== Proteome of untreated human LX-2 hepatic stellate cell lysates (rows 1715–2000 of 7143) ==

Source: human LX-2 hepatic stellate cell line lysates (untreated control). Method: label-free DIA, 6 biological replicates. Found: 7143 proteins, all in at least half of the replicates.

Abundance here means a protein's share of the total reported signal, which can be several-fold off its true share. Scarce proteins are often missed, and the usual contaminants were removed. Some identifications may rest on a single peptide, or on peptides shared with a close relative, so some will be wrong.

Rank	Gene	Protein	Share (ppm)	Found in
1715	CYC1	Cytochrome c1, heme protein, mitochondrial	90	6/6
1716	TSPAN9	Tetraspanin-9	90	6/6
1717	OSTF1	Osteoclast-stimulating factor 1	90	6/6
1718	ATP2B4	Plasma membrane calcium-transporting ATPase 4	90	6/6
1719	YTHDF2	YTH domain-containing family protein 2	90	6/6
1720	RPS27L	Ribosomal protein eS27-like	90	6/6
1721	TSG101	Tumor susceptibility gene 101 protein	90	6/6
1722	SYAP1	Synapse-associated protein 1	90	6/6
1723	MACF1	Microtubule-actin cross-linking factor 1, isoforms 1/2/3/4/5	90	6/6
1724	CLPTM1	Putative lipid scramblase CLPTM1	90	6/6
1725	PNPT1	Polyribonucleotide nucleotidyltransferase 1, mitochondrial	90	6/6
1726	SCYL1	N-terminal kinase-like protein	90	6/6
1727	BAG3	BAG family molecular chaperone regulator 3	90	6/6
1728	SLC2A1	Solute carrier family 2, facilitated glucose transporter member 1	89	6/6
1729	ACSF2	Medium-chain acyl-CoA ligase ACSF2, mitochondrial	89	6/6
1730	DLGAP5	Disks large-associated protein 5	89	6/6
1731	MRPL39	Large ribosomal subunit protein mL39	89	6/6
1732	BRK1	Protein BRICK1	89	6/6
1733	CERT1	Ceramide transfer protein	89	6/6
1734	SMARCC2	SWI/SNF complex subunit SMARCC2	89	6/6
1735	PLOD3	Multifunctional procollagen lysine hydroxylase and glycosyltransferase LH3	88	6/6
1736	LRRC40	Leucine-rich repeat-containing protein 40	88	6/6
1737	TSEN34	tRNA-splicing endonuclease subunit Sen34	88	6/6
1738	ZRANB2	Zinc finger Ran-binding domain-containing protein 2	88	6/6
1739	NUDT5	ADP-sugar pyrophosphatase	88	6/6
1740	CSK	Tyrosine-protein kinase CSK	88	6/6
1741	BAG6	Large proline-rich protein BAG6	88	6/6
1742	RANBP3	Ran-binding protein 3	88	6/6
1743	LYPLA1	Acyl-protein thioesterase 1	88	6/6
1744	PRSS23	Serine protease 23	88	6/6
1745	RBFOX2	RNA binding protein fox-1 homolog 2	88	6/6
1746	FAF1	FAS-associated factor 1	88	6/6
1747	DLST	Dihydrolipoyllysine-residue succinyltransferase component of 2-oxoglutarate dehydrogenase complex, mitochondrial	88	6/6
1748	TUBB2A	Tubulin beta-2A chain	88	6/6
1749	NXN	Nucleoredoxin	88	6/6
1750	XPNPEP1	Xaa-Pro aminopeptidase 1	87	6/6
1751	ERAL1	GTPase Era, mitochondrial	87	6/6
1752	ARL2	ADP-ribosylation factor-like protein 2	87	6/6
1753	SH3GLB1	Endophilin-B1	87	6/6
1754	WDR77	Methylosome protein WDR77	87	6/6
1755	LGALS3BP	Galectin-3-binding protein	87	6/6
1756	NCLN	BOS complex subunit NCLN	87	6/6
1757	POTEJ	POTE ankyrin domain family member J	87	6/6
1758	TRMT112	Multifunctional methyltransferase subunit TRM112-like protein	87	6/6
1759	SUPT6H	Transcription elongation factor SPT6	87	6/6
1760	ARHGDIB	Rho GDP-dissociation inhibitor 2	87	6/6
1761	FADD	FAS-associated death domain protein	87	6/6
1762	PARP4	Protein mono-ADP-ribosyltransferase PARP4	87	6/6
1763	PDE12	2',5'-phosphodiesterase 12	87	6/6
1764	PBXIP1	Pre-B-cell leukemia transcription factor-interacting protein 1	86	6/6
1765	FAM98B	Protein FAM98B	86	6/6
1766	UBXN4	UBX domain-containing protein 4	86	6/6
1767	PPAT	Amidophosphoribosyltransferase	86	6/6
1768	TJP1	Tight junction protein 1	86	6/6
1769	NIPSNAP1	Protein NipSnap homolog 1	86	6/6
1770	UQCRH	Cytochrome b-c1 complex subunit 6, mitochondrial	86	6/6
1771	DCAF1	DDB1- and CUL4-associated factor 1	86	6/6
1772	GNL1	Guanine nucleotide-binding protein-like 1	86	6/6
1773	AAMDC	Mth938 domain-containing protein	86	6/6
1774	MRPS27	Small ribosomal subunit protein mS27	86	6/6
1775	APPL2	DCC-interacting protein 13-beta	86	6/6
1776	PELP1	Proline-, glutamic acid- and leucine-rich protein 1	85	6/6
1777	PDS5B	Sister chromatid cohesion protein PDS5 homolog B	85	6/6
1778	IKBKB	Inhibitor of nuclear factor kappa-B kinase subunit beta	85	6/6
1779	KPNA4	Importin subunit alpha-3	85	6/6
1780	PSMB10	Proteasome subunit beta type-10	85	6/6
1781	PELO	Protein pelota homolog	85	6/6
1782	ARFGEF2	Brefeldin A-inhibited guanine nucleotide-exchange protein 2	85	6/6
1783	NDUFS1	NADH-ubiquinone oxidoreductase 75 kDa subunit, mitochondrial	85	6/6
1784	HSD17B12	Very-long-chain 3-oxoacyl-CoA reductase	85	6/6
1785	RO60	RNA-binding protein RO60	85	6/6
1786	CASP1	Caspase-1	85	6/6
1787	EIF2AK4	eIF-2-alpha kinase GCN2	85	6/6
1788	PFDN5	Prefoldin subunit 5	85	6/6
1789	PDCD5	Programmed cell death protein 5	85	6/6
1790	STXBP1	Syntaxin-binding protein 1	85	6/6
1791	ATP5MK	ATP synthase F(0) complex subunit k, mitochondrial	85	6/6
1792	TOMM22	Mitochondrial import receptor subunit TOM22 homolog	85	6/6
1793	ANLN	Anillin	85	6/6
1794	HEATR5A	HEAT repeat-containing protein 5A	84	6/6
1795	NUBP2	Cytosolic Fe-S cluster assembly factor NUBP2	84	6/6
1796	CARM1	Histone-arginine methyltransferase CARM1	84	6/6
1797	TCERG1	Transcription elongation regulator 1	84	6/6
1798	PACS1	Phosphofurin acidic cluster sorting protein 1	84	6/6
1799	SEC11A	Signal peptidase complex catalytic subunit SEC11A	84	6/6
1800	NDUFS4	NADH dehydrogenase [ubiquinone] iron-sulfur protein 4, mitochondrial	84	6/6
1801	HTRA2	Serine protease HTRA2, mitochondrial	84	6/6
1802	USP10	Ubiquitin carboxyl-terminal hydrolase 10	84	6/6
1803	RAD50	DNA repair protein RAD50	84	6/6
1804	PPP3R1	Calcineurin subunit B type 1	84	6/6
1805	ZNF428	Zinc finger protein 428	84	6/6
1806	TPR	Nucleoprotein TPR	84	6/6
1807	ARHGAP18	Rho GTPase-activating protein 18	84	6/6
1808	TGFB1I1	Transforming growth factor beta-1-induced transcript 1 protein	84	6/6
1809	MAGT1	Dolichyl-diphosphooligosaccharide--protein glycosyltransferase subunit MAGT1	84	6/6
1810	HK2	Hexokinase-2	84	6/6
1811	MIF4GD	MIF4G domain-containing protein	84	6/6
1812	MMS19	MMS19 nucleotide excision repair protein homolog	84	6/6
1813	MPDU1	Mannose-P-dolichol utilization defect 1 protein	84	6/6
1814	COPS8	COP9 signalosome complex subunit 8	83	6/6
1815	POLD3	DNA polymerase delta subunit 3	83	6/6
1816	MAP2K1	Dual specificity mitogen-activated protein kinase kinase 1	83	6/6
1817	TRAPPC3	Trafficking protein particle complex subunit 3	83	6/6
1818	MYLK	Myosin light chain kinase, smooth muscle	83	6/6
1819	CPPED1	Serine/threonine-protein phosphatase CPPED1	83	6/6
1820	HSPA14	Heat shock 70 kDa protein 14	83	6/6
1821	CDIPT	CDP-diacylglycerol--inositol 3-phosphatidyltransferase	83	6/6
1822	PLCG1	1-phosphatidylinositol 4,5-bisphosphate phosphodiesterase gamma-1	83	6/6
1823	AXL	Tyrosine-protein kinase receptor UFO	83	6/6
1824	EIF2AK2	Interferon-induced, double-stranded RNA-activated protein kinase	83	6/6
1825	PPM1B	Protein phosphatase 1B	82	6/6
1826	TIGAR	Fructose-2,6-bisphosphatase TIGAR	82	6/6
1827	ARFIP1	Arfaptin-1	82	6/6
1828	PABPC4	Polyadenylate-binding protein 4	82	6/6
1829	FN1	Fibronectin	82	6/6
1830	ASCC3	Activating signal cointegrator 1 complex subunit 3	82	6/6
1831	RUFY2	RUN and FYVE domain-containing protein 2	82	6/6
1832	AAAS	Aladin	82	6/6
1833	SRC	Proto-oncogene tyrosine-protein kinase Src	82	6/6
1834	TRIP10	Cdc42-interacting protein 4	82	6/6
1835	HMCN1	Hemicentin-1	82	6/6
1836	CKAP5	Cytoskeleton-associated protein 5	82	6/6
1837	PPP5C	Serine/threonine-protein phosphatase 5	82	6/6
1838	TMED5	Transmembrane emp24 domain-containing protein 5	82	6/6
1839	PRPSAP2	Phosphoribosyl pyrophosphate synthase-associated protein 2	82	6/6
1840	RAP1GDS1	Rap1 GTPase-GDP dissociation stimulator 1	82	6/6
1841	LCP1	Plastin-2	82	6/6
1842	MICALL1	MICAL-like protein 1	81	6/6
1843	AHNAK2	Protein AHNAK2	81	6/6
1844	TIMM13	Mitochondrial import inner membrane translocase subunit Tim13	81	6/6
1845	PHF5A	PHD finger-like domain-containing protein 5A	81	6/6
1846	UCHL3	Ubiquitin carboxyl-terminal hydrolase isozyme L3	81	6/6
1847	IDH3G	Isocitrate dehydrogenase [NAD] subunit gamma, mitochondrial	81	6/6
1848	NEU1	Sialidase-1	81	6/6
1849	OPA1	Dynamin-like GTPase OPA1, mitochondrial	81	6/6
1850	WDR91	WD repeat-containing protein 91	81	6/6
1851	SMC3	Structural maintenance of chromosomes protein 3	81	6/6
1852	NUP188	Nucleoporin NUP188	81	6/6
1853	IGF2R	Cation-independent mannose-6-phosphate receptor	81	6/6
1854	TOM1	Target of Myb1 membrane trafficking protein	80	6/6
1855	HIBADH	3-hydroxyisobutyrate dehydrogenase, mitochondrial	80	6/6
1856	LXN	Latexin	80	6/6
1857	FBL	rRNA 2'-O-methyltransferase fibrillarin	80	6/6
1858	CHERP	Calcium homeostasis endoplasmic reticulum protein	80	6/6
1859	ZMPSTE24	CAAX prenyl protease 1 homolog	80	6/6
1860	SNU13	NHP2-like protein 1	80	6/6
1861	SAMM50	Sorting and assembly machinery component 50 homolog	80	6/6
1862	DNM3	Dynamin-3	80	6/6
1863	SMAD4	Mothers against decapentaplegic homolog 4	80	6/6
1864	ORMDL2	ORM1-like protein 2	79	6/6
1865	UBA7	Ubiquitin-like modifier-activating enzyme 7	79	6/6
1866	HTATSF1	17S U2 SnRNP complex component HTATSF1	79	6/6
1867	PPP1CC	Serine/threonine-protein phosphatase PP1-gamma catalytic subunit	79	6/6
1868	NCK1	SH2/SH3 adapter protein NCK1	79	6/6
1869	ASPSCR1	Tether containing UBX domain for GLUT4	79	6/6
1870	TMEM123	Porimin	79	6/6
1871	CASP4	Caspase-4	79	6/6
1872	PLD3	5'-3' exonuclease PLD3	79	6/6
1873	IDE	Insulin-degrading enzyme	79	6/6
1874	CLTB	Clathrin light chain B	79	6/6
1875	MRPS22	Small ribosomal subunit protein mS22	79	6/6
1876	CAMK2G	Calcium/calmodulin-dependent protein kinase type II subunit gamma	79	6/6
1877	HPCAL1	Hippocalcin-like protein 1	79	6/6
1878	COPS5	COP9 signalosome complex subunit 5	79	6/6
1879	UBLCP1	Ubiquitin-like domain-containing CTD phosphatase 1	79	6/6
1880	NPM3	Nucleoplasmin-3	79	6/6
1881	GLTP	Glycolipid transfer protein	78	6/6
1882	PAPSS1	Bifunctional 3'-phosphoadenosine 5'-phosphosulfate synthase 1	78	6/6
1883	WDR82	WD repeat-containing protein 82	78	6/6
1884	SEC62	Translocation protein SEC62	78	6/6
1885	AP3M1	AP-3 complex subunit mu-1	78	6/6
1886	SPTLC1	Serine palmitoyltransferase 1	78	6/6
1887	UNC45A	Protein unc-45 homolog A	78	6/6
1888	RALB	Ras-related protein Ral-B	78	6/6
1889	TRPT1	tRNA 2'-phosphotransferase 1	78	6/6
1890	ATP6V1G1	V-type proton ATPase subunit G 1	78	6/6
1891	COLGALT1	Procollagen galactosyltransferase 1	78	6/6
1892	GSPT2	Eukaryotic peptide chain release factor GTP-binding subunit ERF3B	78	6/6
1893	SORBS3	Vinexin	78	6/6
1894	AIMP2	Aminoacyl tRNA synthase complex-interacting multifunctional protein 2	78	6/6
1895	AP3D1	AP-3 complex subunit delta-1	78	6/6
1896	RFK	Riboflavin kinase	78	6/6
1897	RPRD1B	Regulation of nuclear pre-mRNA domain-containing protein 1B	78	6/6
1898	TSC22D1	TSC22 domain family protein 1	78	6/6
1899	TACO1	Translational activator of cytochrome c oxidase 1	78	6/6
1900	HDAC3	Histone deacetylase 3	78	6/6
1901	PPT1	Palmitoyl-protein thioesterase 1	78	6/6
1902	DDX42	ATP-dependent RNA helicase DDX42	78	6/6
1903	ATP6V1C1	V-type proton ATPase subunit C 1	78	6/6
1904	MICAL2	[F-actin]-monooxygenase MICAL2	77	6/6
1905	RBBP9	Serine hydrolase RBBP9	77	6/6
1906	PCK2	Phosphoenolpyruvate carboxykinase [GTP], mitochondrial	77	6/6
1907	METAP2	Methionine aminopeptidase 2	77	6/6
1908	SMU1	WD40 repeat-containing protein SMU1	77	6/6
1909	LAMB1	Laminin subunit beta-1	77	6/6
1910	SLC16A3	Monocarboxylate transporter 4	77	6/6
1911	CUL3	Cullin-3	77	6/6
1912	SOX9	Transcription factor SOX-9	77	6/6
1913	CCAR1	Cell division cycle and apoptosis regulator protein 1	77	6/6
1914	ECI2	Enoyl-CoA delta isomerase 2	77	6/6
1915	CHMP6	Charged multivesicular body protein 6	77	6/6
1916	CZIB	CXXC motif containing zinc binding protein	77	6/6
1917	MCCC2	Methylcrotonoyl-CoA carboxylase beta chain, mitochondrial	77	6/6
1918	HNRNPH3	Heterogeneous nuclear ribonucleoprotein H3	77	6/6
1919	MPI	Mannose-6-phosphate isomerase	77	6/6
1920	FDXR	NADPH:adrenodoxin oxidoreductase, mitochondrial	77	6/6
1921	DCTN4	Dynactin subunit 4	77	6/6
1922	POLA1	DNA polymerase alpha catalytic subunit	77	6/6
1923	CYRIB	CYFIP-related Rac1 interactor B	76	6/6
1924	IPO4	Importin-4	76	6/6
1925	GMPPA	Mannose-1-phosphate guanylyltransferase regulatory subunit alpha	76	6/6
1926	ROCK1	Rho-associated protein kinase 1	76	6/6
1927	CLIP1	CAP-Gly domain-containing linker protein 1	76	6/6
1928	NRP1	Neuropilin-1	76	6/6
1929	ISG15	Ubiquitin-like protein ISG15	76	6/6
1930	OSTC	Oligosaccharyltransferase complex subunit OSTC	76	6/6
1931	GLG1	Golgi apparatus protein 1	76	6/6
1932	ROCK2	Rho-associated protein kinase 2	76	6/6
1933	AQR	RNA helicase aquarius	76	6/6
1934	STT3B	Dolichyl-diphosphooligosaccharide--protein glycosyltransferase subunit STT3B	76	6/6
1935	CCDC6	Coiled-coil domain-containing protein 6	76	6/6
1936	GET1	Guided entry of tail-anchored proteins factor 1	75	5/6
1937	RNMT	mRNA cap guanine-N(7) methyltransferase	75	6/6
1938	FBLN2	Fibulin-2	75	6/6
1939	MAP1A	Microtubule-associated protein 1A	75	6/6
1940	DDRGK1	DDRGK domain-containing protein 1	75	6/6
1941	MAP3K20	Mitogen-activated protein kinase kinase kinase 20	75	6/6
1942	HECTD3	E3 ubiquitin-protein ligase HECTD3	75	6/6
1943	SLC1A5	Neutral amino acid transporter B(0)	75	6/6
1944	TBC1D15	TBC1 domain family member 15	75	6/6
1945	WDR18	WD repeat-containing protein 18	75	6/6
1946	RAB8A	Ras-related protein Rab-8A	75	6/6
1947	MCRIP1	Mapk-regulated corepressor-interacting protein 1	75	6/6
1948	LIF	Leukemia inhibitory factor	75	6/6
1949	SMN1	Survival motor neuron protein	75	6/6
1950	GFPT1	Glutamine--fructose-6-phosphate aminotransferase [isomerizing] 1	75	6/6
1951	LETM1	Mitochondrial proton/calcium exchanger protein	75	6/6
1952	SF3A1	Splicing factor 3A subunit 1	75	6/6
1953	PRPF6	Pre-mRNA-processing factor 6	75	6/6
1954	TGM2	Protein-glutamine gamma-glutamyltransferase 2	75	6/6
1955	SNRNP40	U5 small nuclear ribonucleoprotein 40 kDa protein	75	6/6
1956	CTSC	Dipeptidyl peptidase 1	75	6/6
1957	HINT2	Adenosine 5'-monophosphoramidase HINT2	74	6/6
1958	OXSR1	Serine/threonine-protein kinase OSR1	74	6/6
1959	LIG1	DNA ligase 1	74	6/6
1960	TMEM30A	Cell cycle control protein 50A	74	6/6
1961	IFIT3	Interferon-induced protein with tetratricopeptide repeats 3	74	6/6
1962	PIGT	GPI-anchor transamidase component PIGT	74	6/6
1963	RELCH	RAB11-binding protein RELCH	74	6/6
1964	ECI1	Enoyl-CoA delta isomerase 1, mitochondrial	74	6/6
1965	NPC1	NPC intracellular cholesterol transporter 1	74	6/6
1966	KIF4A	Chromosome-associated kinesin KIF4A	74	6/6
1967	DNPH1	5-hydroxymethyl-dUMP N-hydrolase	74	6/6
1968	GIGYF2	GRB10-interacting GYF protein 2	74	6/6
1969	FN3KRP	Ketosamine-3-kinase	74	6/6
1970	EEF1E1	Eukaryotic translation elongation factor 1 epsilon-1	74	6/6
1971	DHX30	ATP-dependent RNA helicase DHX30	74	6/6
1972	SLC25A20	Mitochondrial carnitine/acylcarnitine carrier protein	74	6/6
1973	CYB5R1	NADH-cytochrome b5 reductase 1	74	6/6
1974	RIC8A	Chaperone Ric-8A	74	6/6
1975	OSBPL3	Oxysterol-binding protein-related protein 3	74	6/6
1976	KLC1	Kinesin light chain 1	74	6/6
1977	IGBP1	Immunoglobulin-binding protein 1	74	6/6
1978	CLASP1	CLIP-associating protein 1	73	6/6
1979	TOMM34	Mitochondrial import receptor subunit TOM34	73	6/6
1980	XRN2	5'-3' exoribonuclease 2	73	6/6
1981	TGOLN2	Trans-Golgi network integral membrane protein 2	73	6/6
1982	KIF11	Kinesin-like protein KIF11	73	6/6
1983	SIPA1	Signal-induced proliferation-associated protein 1	73	6/6
1984	TSR1	Pre-rRNA-processing protein TSR1 homolog	73	6/6
1985	DNASE2	Deoxyribonuclease-2-alpha	73	6/6
1986	RNPS1	RNA-binding protein with serine-rich domain 1	73	6/6
1987	STX2	Syntaxin-2	73	6/6
1988	CHCHD2	Coiled-coil-helix-coiled-coil-helix domain-containing protein 2	73	6/6
1989	NACC1	Nucleus accumbens-associated protein 1	73	6/6
1990	PLXNB2	Plexin-B2	73	6/6
1991	TIMM9	Mitochondrial import inner membrane translocase subunit Tim9	73	6/6
1992	TMEM205	Transmembrane protein 205	73	6/6
1993	CGGBP1	CGG triplet repeat-binding protein 1	73	6/6
1994	TMEM126A	Transmembrane protein 126A	73	6/6
1995	POLR2C	DNA-directed RNA polymerase II subunit RPB3	73	6/6
1996	INF2	Inverted formin-2	73	6/6
1997	DOCK1	Dedicator of cytokinesis protein 1	73	6/6
1998	NRDC	Nardilysin	73	6/6
1999	UBL4A	Ubiquitin-like protein 4A	73	6/6
2000	CTNNBL1	Beta-catenin-like protein 1	73	6/6